**Saccharomyces cerevisiae Cytochrome c oxidase subunit 5B, mitochondrial (COX5B)**

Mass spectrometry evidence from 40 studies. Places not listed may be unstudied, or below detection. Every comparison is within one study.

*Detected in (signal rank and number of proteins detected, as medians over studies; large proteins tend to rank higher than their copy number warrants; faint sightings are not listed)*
* cultured cells: rank 1500 of 3600 (33 studies, middle half 1200 to 2100)

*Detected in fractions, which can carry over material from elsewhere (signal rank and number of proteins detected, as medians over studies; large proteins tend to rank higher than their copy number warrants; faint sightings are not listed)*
* cultured cells, mitochondria: rank 340 of 2700 (2 studies, 280 to 390)
* cultured cells, nucleus: rank 650 of 3300 (1 study)
* cultured cells, vacuolar membrane: rank 660 of 2600 (1 study)
* cultured cells, carbonate-washed membranes: rank 770 of 2900 (1 study)

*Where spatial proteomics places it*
* mitochondrion: yeast cells

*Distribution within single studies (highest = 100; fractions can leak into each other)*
* fractions of cultured cells: carbonate-washed membranes 100, ER membranes, Rtn1 immunoisolation 83, crude membranes 43, whole 31

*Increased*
* nitrogen limitation (C/N 30) vs carbon limitation [Saccharomyces cerevisiae chemostat cultures at dilution rate 0.2 per hour]: 2.9× (n=2)
* nitrogen limitation (C/N 50) vs carbon limitation [Saccharomyces cerevisiae chemostat cultures at dilution rate 0.2 per hour]: 4.6× (n=2)
* nitrogen limitation (C/N 115) vs carbon limitation [Saccharomyces cerevisiae chemostat cultures at dilution rate 0.2 per hour]: 4.1× (n=2)
* 2 h glycerol at 37°C vs glucose, wild type [Saccharomyces cerevisiae BY4741 cells]: 1.5× (n=4)

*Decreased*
* ups1Δ vs wild type [Saccharomyces cerevisiae cells grown in synthetic complete glucose medium]: 2× (n=4)
* pho81 deletion vs wild type, both under phosphate starvation [Saccharomyces cerevisiae W303-derived yeast cells]: 1.8× (n=3)

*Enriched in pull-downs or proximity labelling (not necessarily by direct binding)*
* intermembrane space APEX vs no APEX, wild type [streptavidin pull-downs of biotinylated proteins from isolated mitochondria of Saccharomyces cerevisiae]: quantified only in WT IMS-APEX (n=4)
* Aim11-HA pull-down vs empty vector [anti-HA immunoprecipitates from isolated mitochondria of Saccharomyces cerevisiae]: quantified only in Aim11-HA (n=2)

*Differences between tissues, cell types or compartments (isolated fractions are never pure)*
* Elo3-isolated ER membranes vs whole cell lysate [Saccharomyces cerevisiae cells expressing Elo3 bait grown in SCD complete medium]: 4.8× higher (n=3)
* Rtn1-isolated ER membranes vs whole cell lysate [Saccharomyces cerevisiae cells expressing Rtn1 bait grown in SCD complete medium]: 4× higher (n=3)